## Mediator of RNA polymerase II transcription subunit 4 (MED4) in Saccharomyces cerevisiae

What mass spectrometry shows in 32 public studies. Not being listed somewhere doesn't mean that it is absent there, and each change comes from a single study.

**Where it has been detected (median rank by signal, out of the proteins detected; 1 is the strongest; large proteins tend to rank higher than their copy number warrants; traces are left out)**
cultured cells  no. 2000 of 3900 (29 studies, middle half 1400 to 2600)

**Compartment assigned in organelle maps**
nucleus  yeast cells

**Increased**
tunicamycin (4 h) vs untreated, in wild-type Saccharomyces cerevisiae cells grown in SCD medium: 1.6-fold (n=4)
tunicamycin (4 h) vs untreated, in rpn4 deletion cells, in wild-type Saccharomyces cerevisiae cells grown in SCD medium: 1.7-fold (n=4)
8 mM DTT (2 h) vs untreated, in whole-cell homogenate of Saccharomyces cerevisiae (strain SSY122) cells grown in SCD medium: 2-fold (n=3)
2 ug/ml tunicamycin (3 h) vs untreated, in whole-cell homogenate of Saccharomyces cerevisiae (strain SSY122) cells grown in SCD medium: 1.9-fold (n=3)
prior heat shock vs no heat shock, 1 h glucose starvation, in haploid Saccharomyces cerevisiae cells grown in SCD medium: 1.9-fold (n=4)

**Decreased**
oleate vs glucose as carbon source, in whole cells of Saccharomyces cerevisiae strain BY4741: 1.6-fold (n=4)

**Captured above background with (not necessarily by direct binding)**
Hsp78-GFP pull-down vs control pull-down, in anti-GFP pull-downs from Saccharomyces cerevisiae cells grown in galactose medium: quantified only in WT Hsp78-GFP (n=4)

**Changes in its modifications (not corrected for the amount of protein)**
S242 phosphorylation (Q12343): nocodazole mitotic arrest (90 min) vs early S-phase (30 min) after release from G1, in W303 Saccharomyces cerevisiae cells synchronized in G1 with alpha factor and released: 2.6-fold higher (n=3)
T237 phosphorylation (Q12343): starvation vs exponential growth, in Saccharomyces cerevisiae BY4741 cells: 5.1-fold lower (n=2)
T259 phosphorylation (Q12343): nocodazole mitotic arrest (90 min) vs early S-phase (30 min) after release from G1, in W303 Saccharomyces cerevisiae cells synchronized in G1 with alpha factor and released: 6-fold higher (n=3)